== Rbm25, RNA-binding protein 25 in Mus musculus [B2RY56] (entries 1 to 197 of 394) ==

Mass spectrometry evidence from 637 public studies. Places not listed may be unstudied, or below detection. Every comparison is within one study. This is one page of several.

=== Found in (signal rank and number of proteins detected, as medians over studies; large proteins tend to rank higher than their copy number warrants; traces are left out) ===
E0771 cells	rank 320 of 6000 (1 study)
B cells	rank 340 of 6000 (3 studies, 330 to 600)
MH22a cells	rank 400 of 6300 (1 study)
marginal zone B cells	rank 380 of 4900 (1 study)
splenic marginal zone B cells	rank 380 of 4900 (1 study)
colon epithelium (Mus musculus with Citrobacter rodentium)	rank 430 of 6300 (1 study)
immortalized macrophages	rank 380 of 4900 (1 study)
lymph node T cells	rank 470 of 7000 (1 study)
spleen B cells	rank 450 of 5900 (2 studies, 350 to 550)
embryo head	rank 520 of 7400 (1 study)
activated splenocytes	rank 450 of 5000 (1 study)
ML-1 cells	rank 560 of 7000 (1 study)
Th17 cells	rank 480 of 4600 (2 studies, 170 to 800)
kidney medullary cells	rank 490 of 4200 (1 study)
naive CD4+ T cells	rank 450 of 3500 (4 studies, 320 to 690)
cortical neurons (Mus musculus with West Nile virus)	rank 540 of 4800 (1 study)
forebrain excitatory neurons	rank 540 of 4700 (1 study)
lung adenocarcinoma cells	rank 600 of 5500 (1 study)
Th2 cells	rank 710 of 7200 (2 studies, 700 to 710)
posterior presomitic mesoderm	rank 740 of 7400 (1 study)
B16-F10 cells	rank 750 of 7400 (1 study)
spinal cord stem cell cultures	rank 620 of 4900 (1 study)
activated CD4+ T cells	rank 600 of 4600 (2 studies, 530 to 670)
NSC-34 cells	rank 710 of 6300 (1 study)
bone marrow pro/pre-B cells	rank 580 of 4200 (1 study)
LM3 cells	rank 690 of 5800 (1 study)
MutuDC cells	rank 740 of 6400 (1 study)
bone marrow inflammatory monocytes	rank 760 of 6700 (1 study)
spleen T cells	rank 550 of 3300 (1 study)
anterior presomitic mesoderm	rank 820 of 7500 (1 study)
femur	rank 760 of 6200 (1 study)
blood progenitor cells	rank 880 of 8300 (1 study)
pluripotent stem cells	rank 810 of 7000 (1 study)
neural progenitor cells	rank 660 of 4600 (2 studies)
naive CD8+ T cells	rank 670 of 4700 (2 studies, 430 to 920)
BMA3.1A7 cells	rank 740 of 5500 (1 study)
CD4+ T cells	rank 790 of 6100 (9 studies, middle half 630 to 890)
peritoneal exudate cells	rank 710 of 4700 (1 study)
induced regulatory T cells	rank 630 of 3800 (1 study)
somites	rank 890 of 7500 (1 study)
head	rank 790 of 5800 (1 study)
Ba/F3 cells	rank 730 of 4900 (3 studies, 670 to 770)
spinal cord neural stem cells	rank 770 of 5400 (1 study)
activated B cells	rank 920 of 7800 (2 studies, 690 to 1200)
embryonic stem cells	rank 740 of 4900 (26 studies, middle half 610 to 910)
CGR8 cells	rank 830 of 6000 (1 study)
calvaria	rank 720 of 4600 (1 study)
J774A.1 cells	rank 830 of 5900 (1 study)
microglia	rank 830 of 6000 (9 studies, middle half 700 to 1300)
peritoneal mast cells	rank 740 of 4700 (1 study)
MEF cells	rank 780 of 5100 (1 study)
forebrain	rank 940 of 7600 (1 study)
pancreatic cancer organoids	rank 790 of 5100 (1 study)
GT1-7 cells	rank 720 of 4200 (1 study)
lineage-negative bone marrow cells	rank 710 of 4000 (1 study)
N9 microglia	rank 900 of 6300 (1 study)
spinal cord macrophages	rank 1000 of 8400 (1 study)
T cells	rank 810 of 5100 (4 studies, 720 to 1100)
CD8+ T cells	rank 920 of 6500 (15 studies, middle half 830 to 1100)
dendritic cells	rank 270 of 560 (1 study)
gastruloids	rank 810 of 5000 (1 study)
AML cells	rank 860 of 5600 (1 study)
inhibitory forebrain neurons	rank 710 of 3800 (1 study)
T-cell blasts	rank 750 of 4100 (1 study)
mIMCD-3 cells	rank 830 of 5100 (2 studies, 680 to 990)
pelvis	rank 920 of 6100 (1 study)
forearm bone	rank 940 of 6400 (1 study)
Hoxb8-FL cells	rank 600 of 2600 (1 study)
leukemia stem cells	rank 960 of 6100 (2 studies, 630 to 1300)
B16 cells	rank 930 of 5600 (1 study)
cytotoxic T cells	rank 1000 of 6600 (5 studies, 810 to 1200)
blood basophils	rank 760 of 3700 (1 study)
liver sinusoidal endothelial cells	rank 1000 of 6500 (1 study)
Hoxb8 progenitor cells	rank 880 of 4800 (1 study)
muscle stem cells	rank 980 of 5900 (2 studies, 830 to 1100)
spleen	rank 1100 of 7000 (10 studies, middle half 830 to 1600)
fibroblasts	rank 1000 of 6400 (2 studies, 780 to 1300)
LLC cells	rank 950 of 5500 (1 study)
colon (Mus musculus with Citrobacter rodentium)	rank 880 of 4700 (1 study)
intestinal organoids	rank 870 of 4600 (3 studies, 840 to 2000)
muscle satellite cells	rank 670 of 2700 (1 study)
RAW264.7 cells	rank 910 of 4900 (5 studies, 390 to 1100)
preCFU-E bone marrow progenitors	rank 870 of 4400 (1 study)
glomerular endothelial cells	rank 830 of 4000 (1 study)
cancer-associated fibroblasts	rank 980 of 5500 (1 study)
embryonic cerebral cortex	rank 1000 of 6200 (2 studies, 640 to 1400)
preMegE bone marrow progenitors	rank 860 of 4200 (1 study)
C2C12 cells	rank 1100 of 6100 (2 studies, 570 to 1500)
hepatoma cells	rank 1300 of 8600 (1 study)
bone marrow monocytes	rank 880 of 4100 (1 study)
LSK hematopoietic stem and progenitor cells	rank 540 of 1500 (1 study)
neocortex	rank 1000 of 5100 (1 study)
bone marrow neutrophils	rank 890 of 4000 (3 studies, 760 to 960)
pancreatic cancer cells	rank 1200 of 7100 (1 study)
cortical neurons	rank 1000 of 5500 (7 studies, 660 to 2500)
AML12 cells	rank 900 of 4100 (3 studies, 550 to 2000)
tendon	rank 680 of 2300 (1 study)
BV-2 cells	rank 1100 of 6000 (5 studies, 480 to 1500)
dentate gyrus granule cell layer	rank 880 of 3700 (1 study)
small cell lung cancer cells	rank 1100 of 5700 (1 study)
spermatogonia	rank 1100 of 5900 (2 studies, 690 to 1500)
Neuro-2a cells	rank 1000 of 5200 (4 studies, 750 to 1300)
heart endothelial cells	rank 420 of 820 (1 study)
pre-B cells	rank 800 of 3000 (2 studies, 790 to 810)
neural stem cells	rank 870 of 3600 (4 studies, 760 to 980)
cortical cultures	rank 760 of 2700 (2 studies, 210 to 1300)
glomeruli	rank 1500 of 9700 (1 study)
iKras PDAC cells	rank 1100 of 5100 (1 study)
lung fibroblasts	rank 1300 of 7100 (1 study)
lung neutrophils	rank 960 of 4000 (2 studies, 840 to 1100)
primary myoblasts	rank 1100 of 5000 (2 studies, 500 to 1700)
cortical astrocytes	rank 1200 of 6500 (1 study)
splenic CD4+ T cells	rank 630 of 1700 (1 study)
Y1 cells	rank 900 of 3400 (1 study)
CLU177 cells	rank 990 of 4100 (1 study)
spermatocytes	rank 1300 of 7000 (1 study)
skin fibroblasts	rank 1100 of 5400 (1 study)
NIH-3T3 cells	rank 1100 of 4900 (7 studies, 250 to 1800)
natural killer cells	rank 1100 of 4600 (2 studies, 820 to 1300)
neural retina	rank 1200 of 6200 (2 studies, 1200 to 1300)
lung endothelial cells	rank 470 of 900 (1 study)
hematopoietic stem cells	rank 620 of 1500 (3 studies, 600 to 780)
embryonic fibroblasts	rank 1100 of 5000 (25 studies, middle half 900 to 1500)
colon epithelial cells	rank 1100 of 4700 (5 studies, 520 to 1200)
thymus	rank 1400 of 7900 (2 studies, 1300 to 1600)
lung tumor	rank 1200 of 5000 (2 studies, 490 to 1800)
mesangial cells	rank 970 of 3500 (1 study)
diaphragm	rank 1300 of 6100 (1 study)
ovary	rank 1400 of 6900 (2 studies, 1300 to 1500)
immortalized bone marrow-derived macrophages	rank 1100 of 4400 (5 studies, 590 to 1900)
mini-oocytes	rank 1300 of 6000 (1 study)
mammary tumor cells	rank 880 of 2800 (2 studies, 870 to 900)
primary neurons	rank 1600 of 9200 (1 study)
tail tendon	rank 830 of 2300 (1 study)
astrocytes	rank 1400 of 6200 (1 study)
IMG microglial cells	rank 1500 of 7700 (2 studies, 1400 to 1600)
cortical cultures (Mus musculus with Human alphaherpesvirus 1)	rank 1100 of 4100 (1 study)
osteoclasts	rank 1000 of 3400 (1 study)
cortical thymic epithelial cells	rank 960 of 2900 (1 study)
intestinal epithelial cells	rank 1500 of 7300 (1 study)
splenic red pulp macrophages	rank 1400 of 6400 (1 study)
blastocyst	rank 1200 of 4300 (4 studies, 810 to 1200)
intestine	rank 1600 of 7600 (3 studies, 900 to 2300)
cortical GFP-negative cells	rank 1200 of 3900 (2 studies, 1100 to 1200)
bone marrow-derived macrophages	rank 1300 of 5100 (11 studies, middle half 1200 to 1700)
hematopoietic progenitor cells	rank 1500 of 6600 (1 study)
pancreatic epithelial cells	rank 1400 of 5400 (1 study)
cerebral microvessels	rank 900 of 2300 (1 study)
intestinal crypts	rank 1200 of 3800 (2 studies, 820 to 1500)
gastric epithelial cells	rank 1200 of 4400 (1 study)
sperm	rank 970 of 2700 (1 study)
dorsal root ganglion macrophages	rank 820 of 1900 (1 study)
mast cells	rank 1500 of 6600 (1 study)
neuroblastoma tumor	rank 1700 of 8200 (2 studies, 1300 to 2200)
large intestine	rank 1600 of 7300 (1 study)
podocytes	rank 1400 of 5500 (2 studies)
MIN6 cells	rank 1400 of 5600 (2 studies, 1300 to 1600)
mixed forebrain culture	rank 1100 of 3300 (1 study)
NCU10K cells	rank 1200 of 3600 (1 study)
tenocytes	rank 1500 of 6200 (1 study)
lung tumor-derived cells	rank 830 of 1800 (1 study)
alveolar type 2 cells	rank 1200 of 3700 (1 study)
testis	rank 1400 of 5200 (9 studies, middle half 1200 to 1800)
RAW264.7 cells (Mus musculus with Streptococcus suis)	rank 1100 of 2800 (1 study)
CT26 cells	rank 930 of 2100 (1 study)
retina	rank 1400 of 4400 (13 studies, middle half 1200 to 1600)
cultured microglia	rank 1700 of 7000 (1 study)
Pfa1 cells	rank 1300 of 4100 (1 study)
colon	rank 1600 of 6100 (6 studies, 1400 to 2100)
ileum	rank 1300 of 3800 (2 studies, 910 to 1700)
round spermatids	rank 1700 of 6100 (2 studies, 1400 to 1900)
KP-1 cells	rank 1300 of 3600 (1 study)
liver endothelial cells	rank 1400 of 4100 (1 study)
colon absorptive progenitor cells	rank 880 of 1600 (1 study)
colon crypt stem cells	rank 870 of 1600 (1 study)
forepaw	rank 1300 of 3500 (1 study)
morula	rank 1500 of 4300 (2 studies, 1400 to 1500)
Paneth cells (Mus musculus with Salmonella enterica)	rank 1500 of 4600 (1 study)
reprogrammed hepatocytes	rank 1400 of 3800 (1 study)
oocytes	rank 1500 of 4700 (2 studies, 1300 to 1800)
blood myeloid cells	rank 1700 of 6000 (1 study)
colon enterocytes	rank 870 of 1500 (1 study)
peritoneal macrophages	rank 1900 of 6800 (1 study)
bone marrow	rank 1500 of 4400 (4 studies, 1100 to 2100)
glomerulus	rank 1600 of 5100 (4 studies, 1500 to 2400)
C2C12 myotubes	rank 1400 of 3800 (3 studies, 1300 to 2300)
hippocampal CA pyramidal cell layer	rank 1400 of 3800 (1 study)
kidney glomerulus	rank 2200 of 8800 (1 study)
Hoxb8-derived neutrophils	rank 1500 of 3900 (1 study)
lens	rank 1300 of 3100 (2 studies, 1200 to 1400)
bEnd.3 cells	rank 1700 of 5300 (2 studies, 1300 to 2100)
activated T cells	rank 1100 of 2300 (1 study)
type II pneumocytes	rank 940 of 1600 (1 study)
distal colon	rank 1800 of 6000 (1 study)
preosteoclasts	rank 1800 of 5600 (1 study)
γδT17 cells	rank 1800 of 6100 (1 study)
bone marrow-derived dendritic cells	rank 1300 of 2900 (2 studies, 1100 to 1400)